**Atp5c1 – ATP synthase subunit gamma, Mus musculus**

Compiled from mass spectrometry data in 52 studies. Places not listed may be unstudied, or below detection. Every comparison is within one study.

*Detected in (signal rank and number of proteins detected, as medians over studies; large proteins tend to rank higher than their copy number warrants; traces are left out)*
- quadriceps muscle	#54 of 4000 (1 study)
- stomach	#79 of 7700 (1 study)
- KP-1 cells	#80 of 3600 (1 study)
- heart infarct border zone	#84 of 2900 (1 study)
- thalamus	#150 of 8800 (1 study)
- muscle	#110 of 3500 (1 study)
- NSC-34 cells	#170 of 6300 (1 study)
- kidney (Mus musculus with Mouse kidney parvovirus)	#100 of 2100 (1 study)
- intestine	#200 of 6200 (2 studies, 190 to 210)
- triceps brachii muscle	#130 of 2000 (1 study)
- plantaris muscle	#50 of 300 (1 study)
- IMG microglial cells	#270 of 7700 (2 studies, 180 to 360)
- Th17 cells	#250 of 6000 (1 study)
- Pfa1 cells	#220 of 4100 (1 study)
- intestinal crypts	#230 of 4100 (1 study)
- KPK cells	#240 of 3700 (1 study)
- olfactory bulb	#210 of 2800 (1 study)
- N9 microglia	#330 of 6300 (1 study)
- cortical astrocytes	#280 of 3900 (2 studies, 250 to 300)
- B cells	#390 of 7500 (1 study)
- peritoneal mast cells	#340 of 4700 (1 study)
- MH22a cells	#430 of 6300 (1 study)
- Hepa 1-6 cells	#360 of 4500 (1 study)
- AML12 cells	#360 of 4100 (1 study)
- anterior presomitic mesoderm	#490 of 7500 (1 study)
- somites	#500 of 7500 (1 study)
- ML-1 cells	#500 of 7000 (1 study)
- peritoneal exudate cells	#430 of 4700 (1 study)
- Th2 cells	#520 of 7100 (1 study)
- posterior presomitic mesoderm	#590 of 7400 (1 study)
- oocytes	#640 of 3700 (2 studies, 410 to 870)
- aorta	#440 of 1700 (2 studies, 380 to 500)
- MII oocytes	#390 of 680 (1 study)
- ileum	#620 of 1600 (1 study)
- lens fiber cells	#1200 of 2400 (1 study)

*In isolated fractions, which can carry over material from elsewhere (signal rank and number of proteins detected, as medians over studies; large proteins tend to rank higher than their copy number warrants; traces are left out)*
- heart, mitochondria	#25 of 1200 (6 studies, 4 to 310)
- skeletal muscle, mitochondria	#32 of 680 (2 studies, 11 to 53)
- hippocampus, autophagic vesicles	#57 of 1800 (1 study)
- brain, mitochondria	#82 of 3100 (1 study)
- kidney, mitochondria	#78 of 1600 (1 study)
- brain microvessels, microvascular fragments	#210 of 9100 (1 study)
- retina, membranes	#120 of 1100 (1 study)
- bone marrow-derived dendritic cells, phagosomes	#200 of 2300 (1 study)
- cerebral cortex, synaptoneurosomes	#490 of 8600 (1 study)
- brown adipose tissue, mitochondria	#200 of 1000 (2 studies)
- pancreas, soluble fraction	#560 of 4000 (1 study)
- MH-S cells, extracellular vesicles	#1300 of 4300 (1 study)

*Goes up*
- allograft tumors of mouse melanoma cells grown in C57BL/6 mice | Ndufs4 knockout vs non-targeting control | 1.4x (n=4)

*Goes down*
- heart tissue of mice | heterozygous Chchd10 mutant knock-in vs wild type | 2.6x (n=4)
- peptidisc membrane protein library from liver of mice | high-fat diet with ethanol in drinking water vs untreated | 1.9x (n=3)
- mouse MH22a hepatoma cells | tirapazamine-resistant subline (kept in 5 µM tirapazamine) vs parental line | 1.3x (n=3)
- oocytes isolated from mouse ovaries | postnatal day 5 vs day 2 | 1.6x (n=6)

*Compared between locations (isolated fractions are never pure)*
- Mus musculus | kidney vs brain | 1.5x higher (n=2)